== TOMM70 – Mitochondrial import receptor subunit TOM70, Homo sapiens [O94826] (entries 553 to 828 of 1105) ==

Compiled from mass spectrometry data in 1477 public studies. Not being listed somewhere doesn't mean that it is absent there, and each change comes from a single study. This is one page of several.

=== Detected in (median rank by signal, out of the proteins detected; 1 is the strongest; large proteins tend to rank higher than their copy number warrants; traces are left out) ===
prostate | no. 1100 of 4700 (2 studies, 880 to 1400)
coronary artery smooth muscle cells | no. 990 of 3600 (2 studies, 890 to 1100)
foreskin fibroblasts | no. 910 of 3000 (3 studies, 530 to 1300)
SK-MEL-239 cells | no. 1100 of 4700 (1 study)
bone marrow stromal cells | no. 880 of 2800 (2 studies, 560 to 1200)
ACH-3P cells | no. 850 of 2600 (1 study)
EA.hy926 cells | no. 1500 of 7900 (2 studies, 930 to 2000)
cortical neurons | no. 780 of 2200 (1 study)
prostate tumor xenograft | no. 650 of 1500 (1 study)
iPSC-derived macrophages | no. 1100 of 4500 (4 studies, 360 to 1600)
iPSC-derived myoblasts | no. 1300 of 5700 (1 study)
prostate cancer organoids | no. 1400 of 7100 (1 study)
iPSC-derived neural stem cells | no. 650 of 1500 (1 study)
hCMEC/D3 cells | no. 1300 of 5500 (2 studies, 1100 to 1500)
dermal lymphatic endothelial cells | no. 1200 of 4600 (1 study)
colorectal tumor | no. 1100 of 4000 (5 studies, 700 to 1600)
colorectal adenoma | no. 1200 of 5200 (2 studies)
SUP-T1 cells | no. 890 of 2700 (2 studies)
placental villi (Homo sapiens with Zika virus) | no. 970 of 3200 (1 study)
glioblastoma tumor | no. 960 of 3100 (1 study)
activated CD4+ T cells | no. 1000 of 3400 (1 study)
U251 cells | no. 1300 of 5400 (3 studies, 770 to 1400)
H226 cells | no. 970 of 3100 (1 study)
KARPAS-45 cells | no. 1000 of 3400 (1 study)
limbal epithelial stem cells | no. 1100 of 4100 (1 study)
memory T cells | no. 1300 of 5500 (1 study)
right atrial appendage | no. 1100 of 3900 (1 study)
WI-38 cells | no. 870 of 2500 (1 study)
bronchial epithelial cells | no. 1100 of 3700 (3 studies, 860 to 1100)
iPSC-derived cardiomyocyte differentiation culture | no. 1100 of 4400 (1 study)
NT2-D1 cells | no. 1200 of 4800 (1 study)
brainstem | no. 1100 of 4000 (1 study)
esophagus | no. 1000 of 3400 (5 studies, 820 to 1300)
brainstem organoids | no. 960 of 3000 (1 study)
placental villi | no. 1000 of 3200 (1 study)
intestinal organoid monolayers (Homo sapiens with microbial community) | no. 1400 of 6300 (1 study)
BT-549 cells | no. 1400 of 5900 (4 studies, 460 to 2800)
Caki-1 cells | no. 830 of 2200 (3 studies, 810 to 1100)
EGI-1 cells | no. 1400 of 5800 (1 study)
B cells | no. 960 of 2900 (3 studies, 450 to 1000)
intrahepatic cholangiocarcinoma cell lines | no. 920 of 2700 (1 study)
SUIT-2 cells | no. 850 of 2300 (2 studies, 800 to 900)
adipose-derived stem cells | no. 990 of 3100 (1 study)
pancreatic β-like cell spheroids | no. 870 of 2400 (1 study)
low-grade serous ovarian cancer cells | no. 1000 of 3400 (1 study)
IMR-90 cells | no. 1600 of 7500 (1 study)
dermal fibroblasts | no. 1300 of 5300 (10 studies, middle half 1000 to 1500)
high-grade glioma | no. 1100 of 3500 (2 studies, 890 to 1200)
CHLA-266 cells | no. 940 of 2700 (1 study)
ChiPS4 cells | no. 1100 of 3900 (1 study)
patient-derived glioblastoma cells | no. 1200 of 4100 (1 study)
SK-HEP-1 cells | no. 1100 of 3600 (1 study)
kidney | no. 1000 of 3100 (8 studies, middle half 860 to 1200)
iPSC-derived microglia | no. 1300 of 4800 (4 studies, 860 to 1400)
HEK293 Flp-In cells | no. 1700 of 8400 (1 study)
colon organoids | no. 1100 of 3300 (3 studies, 540 to 1400)
MO3.13 cells | no. 780 of 1800 (4 studies, 550 to 1300)
bone marrow | no. 1100 of 3800 (2 studies, 1000 to 1200)
BJ fibroblasts | no. 910 of 2500 (1 study)
LP-1 cells | no. 1700 of 8100 (1 study)
Huh7 cells (Homo sapiens with Zika virus) | no. 780 of 1800 (1 study)
induced regulatory T cells | no. 1100 of 3500 (1 study)
Jurkat cells | no. 1500 of 6300 (16 studies, middle half 960 to 1700)
blood outgrowth endothelial cells | no. 1700 of 8300 (1 study)
HPAC cells | no. 910 of 2400 (3 studies, 680 to 950)
adrenal medulla | no. 910 of 2400 (1 study)
DU145 cells | no. 1500 of 6200 (2 studies, 1300 to 1600)
trophectoderm stem cells | no. 1000 of 3000 (1 study)
thymus | no. 1000 of 3100 (1 study)
NIH:OVCAR-3 cells | no. 1300 of 4900 (1 study)
Huh7 cells (Homo sapiens with Poliovirus) | no. 790 of 1800 (1 study)
endothelial colony forming cells | no. 1700 of 8300 (1 study)
HK-2 cells | no. 1300 of 4600 (2 studies, 850 to 1700)
anterior lens capsule | no. 1400 of 5500 (1 study)
MOLM-13 cells | no. 1300 of 4800 (4 studies, 850 to 1600)
B-ALL cells | no. 800 of 1800 (1 study)
LGG275 astrocytoma cells | no. 1400 of 5300 (1 study)
mature monocyte-derived dendritic cells (Homo sapiens with human herpesvirus 2) | no. 1200 of 3800 (1 study)
lung microvascular endothelial cells | no. 1300 of 4600 (1 study)
AML blasts | no. 1400 of 5800 (2 studies, 640 to 2200)
platelets | no. 1100 of 3300 (6 studies, 720 to 2000)
motor cortex | no. 1000 of 3000 (1 study)
monocyte-derived macrophages | no. 1200 of 3900 (10 studies, middle half 1000 to 1500)
kidney endothelial cells | no. 1700 of 8500 (1 study)
lung endothelial cells | no. 1700 of 8500 (1 study)
cardiac endothelial cells | no. 1700 of 8400 (1 study)
aortic smooth muscle cells | no. 1400 of 5300 (1 study)
umbilical vein endothelial cells | no. 1200 of 4100 (6 studies, 860 to 2500)
epidermal keratinocytes | no. 1100 of 3400 (2 studies, 930 to 1300)
neural stem cell spheroids | no. 980 of 2600 (1 study)
cholangiocytes | no. 1700 of 7500 (1 study)
epidermis | no. 870 of 2100 (4 studies, 390 to 1500)
LX-2 cells | no. 1600 of 7300 (2 studies, 1600 to 1700)
muscle-tendon tissue | no. 1100 of 3000 (1 study)
HUVEC-CS cells | no. 1500 of 5900 (1 study)
naive T cells | no. 1400 of 5400 (1 study)
pancreatic islets | no. 1300 of 4700 (3 studies, 500 to 1600)
heart | no. 1000 of 2800 (5 studies, 540 to 2000)
thyroid gland | no. 1200 of 4000 (3 studies, 980 to 1500)
786-O cells | no. 850 of 1900 (2 studies, 840 to 860)
THP-1 macrophages | no. 1300 of 4800 (9 studies, middle half 930 to 1400)
liver endothelial cells | no. 1800 of 8400 (1 study)
ES-2 cells | no. 1400 of 4800 (1 study)
brain endothelial cells | no. 1800 of 8500 (1 study)
naive B cells | no. 840 of 1800 (1 study)
skin mast cells | no. 1100 of 2900 (1 study)
SQ20B cells | no. 1100 of 3200 (1 study)
lung tumor | no. 1400 of 4700 (5 studies, 750 to 2400)
RCC4 cells | no. 1600 of 6300 (1 study)
Capan-2 cells | no. 980 of 2400 (3 studies, 630 to 1000)
NT2 cells | no. 1600 of 6100 (2 studies, 1400 to 1700)
CD8+ T cells | no. 1000 of 2600 (3 studies, 930 to 1000)
cultured adipocytes | no. 1600 of 6000 (1 study)
keratinocytes | no. 1300 of 4100 (6 studies, 260 to 1500)
HEK293T cells (Homo sapiens with Human immunodeficiency virus 1) | no. 600 of 890 (1 study)
hESC-derived organoids | no. 1700 of 7200 (1 study)
MelJuSo cells | no. 1400 of 5000 (2 studies, 390 to 2500)
melanoma | no. 1700 of 7300 (3 studies, 1100 to 3200)
CD3+ T cells | no. 1100 of 3100 (1 study)
bone marrow reticulocytes | no. 850 of 1700 (1 study)
H292 cells | no. 840 of 1700 (1 study)
terminal ileum | no. 800 of 1500 (1 study)
SGBS preadipocytes | no. 1100 of 2600 (1 study)
pancreatic cancer cell lines | no. 1200 of 3500 (1 study)
distal colon | no. 820 of 1600 (1 study)
coronary artery endothelial cells | no. 1300 of 3900 (4 studies, 670 to 1400)
OE33 cells | no. 1400 of 4600 (2 studies, 1000 to 1800)
myoblasts | no. 1200 of 3400 (1 study)
HFF-1 cells | no. 1400 of 4700 (4 studies, 820 to 1800)
myoblasts (Homo sapiens with Zika virus) | no. 1200 of 3300 (1 study)
ECRF24 cells | no. 1200 of 3300 (1 study)
adipose tissue mast cells | no. 1100 of 3000 (1 study)
LS174T cells | no. 1400 of 4700 (2 studies, 830 to 2000)
visceral adipose tissue | no. 1000 of 2400 (2 studies, 740 to 1300)
SNU-387 cells | no. 1700 of 6300 (2 studies, 1100 to 2300)
proximal colon | no. 830 of 1600 (1 study)
THP-1 cells (Homo sapiens with Mycobacterium marinum) | no. 1200 of 3100 (1 study)
meninges | no. 1000 of 2400 (1 study)
HCC827 cells | no. 1400 of 4500 (2 studies, 300 to 2500)
testicular peritubular cells | no. 1100 of 2600 (2 studies, 700 to 1400)
HPDE cells | no. 1100 of 2500 (1 study)
monocyte-derived mature dendritic cells (Homo sapiens with Human alphaherpesvirus 2) | no. 1300 of 3900 (1 study)
brain microvascular endothelial cells | no. 1500 of 4900 (5 studies, 1300 to 1800)
conventional CD4+ T cells | no. 1200 of 3000 (1 study)
alveolar type 2 epithelial cells | no. 1100 of 2600 (1 study)
BEAS-2B cells | no. 1500 of 5100 (2 studies, 1300 to 1800)
CD8+ T cell clones | no. 1200 of 2800 (1 study)
differentiated SH-SY5Y cells | no. 790 of 1300 (1 study)
CaOV3 cells | no. 1500 of 5000 (1 study)
telencephalic organoids | no. 1700 of 5900 (1 study)
jejunal enteroids | no. 1800 of 6700 (1 study)
KURAMOCHI cells | no. 1600 of 5100 (1 study)
NCI-H1650 cells | no. 1300 of 3300 (1 study)
HGEK-16 gingival keratinocytes (Homo sapiens with Aggregatibacter aphrophilus) | no. 1300 of 3300 (1 study)
OPM-2 cells | no. 2000 of 8100 (1 study)
low-density neutrophils | no. 1300 of 3200 (1 study)
MDA-MB-436 cells | no. 890 of 1600 (1 study)
HGEK-16 gingival keratinocytes | no. 1200 of 3100 (1 study)
aortic endothelial cells | no. 1700 of 6100 (2 studies, 1700 to 1800)
OVSAHO cells | no. 1600 of 5000 (1 study)
olfactory neuroepithelial cells | no. 1200 of 2900 (1 study)
esophageal epithelium | no. 1100 of 2500 (1 study)
head and neck squamous cell carcinoma tumor | no. 2100 of 9200 (1 study)
skeletal muscle | no. 1000 of 2100 (14 studies, middle half 780 to 1200)
HGEK-16 gingival keratinocytes (Homo sapiens with Aggregatibacter aphrophilus with Aggregatibacter actinomycetemcomitans) | no. 1300 of 3300 (1 study)
HD-MB03 cells | no. 1500 of 4300 (2 studies, 1100 to 1900)
A2780 cells | no. 1800 of 6100 (4 studies, 330 to 1900)
skeletal muscle fibers | no. 1000 of 2200 (5 studies, 800 to 2100)
umbilical cord blood | no. 1100 of 2200 (1 study)
ReN-derived astrocytes | no. 1100 of 2300 (1 study)
HGEK-16 gingival keratinocytes (Homo sapiens with Aggregatibacter actinomycetemcomitans) | no. 1300 of 3300 (1 study)
HCT-15 cells | no. 1700 of 5900 (2 studies, 1600 to 1900)
Hs 766T cells | no. 1100 of 2400 (2 studies, 1000 to 1200)
jejunal mucosa | no. 1800 of 6400 (1 study)
myotubes | no. 1100 of 2500 (3 studies, 1100 to 1800)
astrocytes | no. 1400 of 4000 (3 studies, 440 to 1900)
regulatory T cells | no. 1300 of 3100 (1 study)
lung airway cells | no. 880 of 1500 (1 study)
SUIT-2.028 cells | no. 950 of 1700 (1 study)
small airway | no. 1200 of 2600 (1 study)
tumor-associated macrophages | no. 1600 of 4700 (2 studies, 1400 to 1700)
intracellular in epithelial cells (Pseudomonas aeruginosa with Homo sapiens) | no. 1500 of 4200 (1 study)
KGN cells | no. 1500 of 4100 (3 studies, 1200 to 1500)
Caki-2 cells | no. 1300 of 3300 (1 study)
monocyte-derived mature dendritic cells (Homo sapiens with Human alphaherpesvirus 1) | no. 1400 of 3900 (1 study)
mitral valve | no. 1300 of 3000 (1 study)
H1688 cells | no. 1100 of 2200 (1 study)
HMy2.C1R cells | no. 2100 of 7700 (1 study)
brain organoids (Homo sapiens with Oropouche virus) | no. 1700 of 5200 (1 study)
RPTEC/TERT1 cells | no. 1400 of 3300 (2 studies, 1300 to 1400)
skin | no. 1400 of 3400 (9 studies, middle half 1100 to 1900)
blood platelets | no. 1000 of 1900 (3 studies, 960 to 1000)
bone marrow leukemic blasts | no. 1100 of 2200 (1 study)
femoral artery | no. 1400 of 3600 (1 study)
articular chondrocytes | no. 2000 of 7200 (1 study)
podocytes | no. 1200 of 2700 (2 studies, 1000 to 1500)
ACHN cells | no. 1400 of 3400 (1 study)
pancreatic ductal adenocarcinoma cells | no. 930 of 1400 (1 study)
intermediate monocytes | no. 1600 of 4100 (1 study)
medulla oblongata | no. 1300 of 2900 (1 study)
3D bone model | no. 1400 of 3300 (1 study)
cytotrophoblast progenitor cells | no. 1300 of 2900 (1 study)
neuroepithelial stem cells | no. 1400 of 3200 (1 study)
exocrine pancreas | no. 1900 of 5800 (2 studies, 1800 to 2000)
IGROV1 cells | no. 1800 of 5200 (1 study)
iPSC-derived midbrain progenitor cells | no. 2100 of 6700 (1 study)
NCM460 cells | no. 930 of 1300 (1 study)
macrophages | no. 1600 of 3900 (1 study)
OVCAR-8 cells | no. 2000 of 6300 (2 studies, 1100 to 2900)
ventricular zone | no. 1300 of 2600 (1 study)
exocrine pancreas parenchyma | no. 1300 of 2500 (1 study)
thyroid | no. 1200 of 2100 (2 studies, 1100 to 1200)
BT-474 cells | no. 2000 of 5800 (4 studies, 450 to 4000)
JSQ-3 cells | no. 1500 of 3300 (1 study)
epidermis of skin equivalent | no. 1600 of 3700 (1 study)
soleus muscle | no. 1800 of 4700 (2 studies, 750 to 2900)
monocyte-derived dendritic cells | no. 1200 of 2100 (1 study)
stem cell-derived islets | no. 1800 of 4700 (1 study)
monocyte-derived mature dendritic cells | no. 1700 of 3900 (1 study)
bone marrow mesenchymal progenitor cells | no. 1600 of 3500 (1 study)
mature monocyte-derived dendritic cells (Homo sapiens with human herpesvirus 1) | no. 1600 of 3800 (1 study)
epithelium overlying fibroblastic foci | no. 1400 of 2500 (1 study)
dental pulp stem cells | no. 1800 of 4400 (1 study)
lymph node | no. 1200 of 2000 (1 study)
hematopoietic stem cells | no. 1600 of 3500 (1 study)
HFF-1 cells (Homo sapiens with Monkeypox virus) | no. 1500 of 3000 (1 study)
sonicate fluid | no. 1400 of 2700 (1 study)
monocytes | no. 1500 of 2900 (4 studies, 1300 to 1800)
anus | no. 1400 of 2600 (1 study)
LN-18 cells | no. 1400 of 2300 (1 study)
olfactory mucosa | no. 1700 of 3300 (1 study)
appendix | no. 1300 of 2000 (1 study)
frontal lobe | no. 1600 of 3000 (1 study)
air-liquid interface bronchial epithelial cultures (Homo sapiens with Rhinovirus C) | no. 1300 of 1900 (1 study)
circulating osteoprogenitor cells | no. 1600 of 2900 (1 study)
HCA2 fibroblasts | no. 1300 of 2000 (1 study)
sputum | no. 1300 of 1800 (1 study)
myocardium | no. 1600 of 2800 (1 study)
differentiated neurons | no. 1700 of 3200 (1 study)
blood | no. 1800 of 3400 (1 study)
kidney organoids | no. 1900 of 3800 (2 studies, 1400 to 2300)
mature monocyte-derived dendritic cells | no. 1900 of 3800 (1 study)
infrarenal aorta | no. 1500 of 2300 (1 study)
endometrium | no. 1900 of 4000 (1 study)
A1847 cells | no. 2000 of 4400 (1 study)
skull bone marrow | no. 2100 of 4300 (1 study)
fibroblastic foci | no. 1600 of 2700 (1 study)
Burkitt lymphoma tumor | no. 2200 of 4900 (1 study)
rectal cancer | no. 2100 of 4000 (1 study)
Purkinje cells | no. 2000 of 3400 (1 study)
monocytes (Homo sapiens with Zika virus) | no. 1800 of 2800 (1 study)
HFF cells infected with parasites (Toxoplasma gondii with Homo sapiens) | no. 2200 of 4000 (1 study)
occipital artery | no. 2300 of 4200 (1 study)
neutrophils | no. 1900 of 3000 (5 studies, 340 to 3000)
pelvis bone marrow | no. 2600 of 5500 (1 study)
HMEC-1 cells | no. 2100 of 3300 (1 study)
teratoma | no. 2200 of 3400 (1 study)
carotid atherosclerotic plaque | no. 2500 of 4400 (1 study)
mammary epithelial and breast cancer cell lines | no. 2500 of 4300 (1 study)
blood neutrophils | no. 2400 of 4200 (6 studies, 1900 to 2900)
vertebra | no. 2900 of 5700 (1 study)
Flp-In 293 cells | no. 3400 of 7700 (1 study)
vertebra bone marrow | no. 3000 of 5400 (1 study)
aortic valve | no. 2500 of 3800 (1 study)
pelvis | no. 3100 of 5400 (1 study)
temporal artery | no. 2700 of 4200 (1 study)
lymphoma cell lines | no. 4100 of 9100 (1 study)
skull | no. 3200 of 5100 (1 study)

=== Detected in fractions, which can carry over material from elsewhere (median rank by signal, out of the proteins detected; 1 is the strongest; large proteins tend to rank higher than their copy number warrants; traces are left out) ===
HCT116 cells, mitochondria | no. 42 of 1900 (2 studies, 33 to 51)
SH-SY5Y cells, mitochondria | no. 56 of 3000 (1 study)
K562 cells, mitochondria | no. 70 of 3100 (1 study)
SK-N-AS cells, plasma membrane | no. 89 of 4400 (1 study)
U2OS cells, mitochondria | no. 65 of 2100 (1 study)
PC-3 cells, membranes | no. 110 of 4600 (1 study)
cerebral cortex, synaptoneurosomes | no. 130 of 5400 (1 study)
retina, RIPA buffer extract | no. 150 of 4600 (1 study)